## rRNA 2'-O-methyltransferase fibrillarin (NOP1) in Saccharomyces cerevisiae [P15646]

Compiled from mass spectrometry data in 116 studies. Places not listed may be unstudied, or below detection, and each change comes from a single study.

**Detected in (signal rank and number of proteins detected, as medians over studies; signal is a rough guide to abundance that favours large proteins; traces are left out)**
- cultured cells | no. 260 of 2800 (92 studies, middle half 210 to 360)
- meiotic cells | no. 580 of 2600 (1 study)
- colonies | no. 840 of 2500 (1 study)

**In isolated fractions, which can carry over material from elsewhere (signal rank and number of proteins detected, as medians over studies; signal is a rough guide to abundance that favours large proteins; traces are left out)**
- cultured cells, chromatin | no. 32 of 4300 (2 studies, 11 to 52)
- cultured cells, pellet fraction (high molecular weight complexes) | no. 28 of 830 (1 study)
- cultured cells, ribosomes | no. 51 of 1900 (1 study)
- cultured cells, nucleus | no. 70 of 3400 (2 studies, 11 to 130)
- cultured cells, 12,000 g pellet | no. 84 of 3600 (1 study)
- cultured cells, crude membranes | no. 88 of 3500 (1 study)
- cultured cells, 24,000 g pellet | no. 95 of 3400 (1 study)
- cultured cells, 6,000 g pellet | no. 120 of 4000 (1 study)
- cultured cells, 78,000 g pellet | no. 110 of 2800 (1 study)
- cultured cells, 1,000 g pellet | no. 160 of 3900 (1 study)
- cultured cells, ER membranes, Rtn1 immunoisolation | no. 110 of 1600 (1 study)
- cultured cells, insoluble fraction | no. 200 of 3000 (2 studies, 160 to 230)
- cultured cells, 3,000 g pellet | no. 230 of 3900 (1 study)
- cultured cells, size-exclusion fraction 5 (high molecular weight) | no. 110 of 610 (1 study)
- cultured cells, size-exclusion fraction 6 (high molecular weight) | no. 110 of 580 (1 study)
- cultured cells, ER membranes, Elo3 immunoisolation | no. 250 of 2100 (1 study)
- cultured cells, vacuolar membrane | no. 300 of 2600 (1 study)
- cultured cells, cytosol | no. 310 of 2600 (1 study)
- cultured cells, soluble fraction | no. 370 of 2700 (3 studies, 270 to 430)
- cultured cells, carbonate-washed membranes | no. 410 of 2900 (1 study)
- cultured cells, mitochondria | no. 470 of 3000 (3 studies, 73 to 700)
- cultured cells, vacuoles | no. 420 of 2000 (2 studies, 400 to 440)

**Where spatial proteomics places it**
- nucleus | yeast cells

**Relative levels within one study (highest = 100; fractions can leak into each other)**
- fractions of cultured cells: ER membranes, Rtn1 immunoisolation 100, crude membranes 46, whole 25, carbonate-washed membranes 20
- fractions of cultured cells: 100 kDa filter retentate 100, 30 kDa filter retentate 34, 50 kDa filter retentate 24
- fractions of cultured cells: 24,000 g pellet 100, 78,000 g pellet 86, 12,000 g pellet 75, 6,000 g pellet 53, down to cytosol 16

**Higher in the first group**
- 0.45 mM H2O2 (15 min) vs untreated, monosome fraction — sucrose gradient fractions of formaldehyde-crosslinked cytoplasmic extracts from Saccharomyces cerevisiae BY4741 cells — 3× (n=4)
- 10 mM 3-AT (15 min) vs untreated, monosome fraction — sucrose gradient fractions of formaldehyde-crosslinked cytoplasmic extracts from Saccharomyces cerevisiae BY4741 cells — 4.5× (n=4)
- 2 h recovery vs YPE growth, wild type — Saccharomyces cerevisiae cells — 1.9× (n=3)
- heat stress (39 C) vs unstressed, supernatant fraction — high-speed sedimentation fractions of cross-linked lysate of Saccharomyces cerevisiae cells expressing Myc-tagged Tpk3 — 1.8× (n=3)

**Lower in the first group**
- tunicamycin (4 h) vs untreated — wild-type Saccharomyces cerevisiae cells grown in SCD medium — 1.5× (n=4)
- NatB catalytic subunit (naa20) knockout vs wild type, both in synthetic complete medium at 30 °C — BY4741 yeast cells — 1.8× (n=4)
- Zeocin vs untreated, in wild-type cells — chromatin fraction of alpha-factor G1-arrested Saccharomyces cerevisiae cells — 2.3× (n=3)
- 42 °C for 60 min vs 25 °C, Hsf1-depleted Msn2/4-deleted cells — Saccharomyces cerevisiae cells — 2× (n=3)
- 37 °C for 60 min vs 25 °C, Hsf1-depleted Msn2/4-deleted cells — Saccharomyces cerevisiae cells — 1.9× (n=3)
- Hsf1 depletion with Msn2/Msn4 deletion vs wild type, at 37 °C for 60 min — Saccharomyces cerevisiae cells — 1.6× (n=3)
- 41°C for 4 h vs 25°C, in wild-type — Saccharomyces cerevisiae BY4741 cells grown in YPD — 1.6× (n=3)
- desiccated and rehydrated soluble fraction vs total lysate — clarified lysate of Saccharomyces cerevisiae BY4742 cells from log-phase culture — 3.3× (n=3)
- 8 mM DTT (2 h) vs untreated — whole-cell homogenate of Saccharomyces cerevisiae (strain SSY122) cells grown in SCD medium — 1.6× (n=3)
- 2 ug/ml tunicamycin (3 h) vs untreated — whole-cell homogenate of Saccharomyces cerevisiae (strain SSY122) cells grown in SCD medium — 1.6× (n=3)
- ethanol vs glucose as carbon source, wild type — Saccharomyces cerevisiae cells — 2.3× (n=4)
- prior heat shock vs no heat shock, 1 h glucose starvation — haploid Saccharomyces cerevisiae cells grown in SCD medium — 1.5× (n=4)

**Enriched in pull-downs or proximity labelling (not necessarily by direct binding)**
- Dhh1-TAP pull-down vs total extract — TAP-tag purifications from Saccharomyces cerevisiae cells vs total protein extract of Saccharomyces cerevisiae cells — 8.3× (n=3)
- eIF2A-TAP pull-down vs total lysate input — Saccharomyces cerevisiae eIF2A-TAP strain with catalytic-dead Xrn1 (D206A), grown in YPGlu medium — 2.6× (n=6)
- Xrn1-TAP eluate vs total cell extract, post-diauxic shift — Xrn1-TAP affinity purifications from Saccharomyces cerevisiae (BY4741 background) vs total cell extracts of Saccharomyces cerevisiae Xrn1-TAP strain (BY4741 background) — 14× (n=3)
- Myc-tagged wild-type Stm1 pull-down vs control pull-down — anti-Myc pull-downs from Saccharomyces cerevisiae cells — quantified only in Stm1 WT (n=3)
- Myc-tagged N-terminal deletion Stm1 pull-down vs control pull-down — anti-Myc pull-downs from Saccharomyces cerevisiae cells — quantified only in Stm1 deltaN (n=3)
- Prp43-TAP pull-down vs untagged control pull-down — TAP pull-downs from Saccharomyces cerevisiae BY4741 cells grown in YPD — 12× (n=4)

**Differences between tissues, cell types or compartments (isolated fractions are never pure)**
- pellet vs supernatant fraction, unstressed — high-speed sedimentation fractions of cross-linked lysate of Saccharomyces cerevisiae cells expressing Myc-tagged Tpk3 — 15× higher (n=3)

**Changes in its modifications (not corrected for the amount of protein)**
- S116 phosphorylation (P15646): 8 days of starvation vs exponential growth, both untreated — Saccharomyces cerevisiae cells grown in SD medium — quantified only in day 8 untreated (n=3)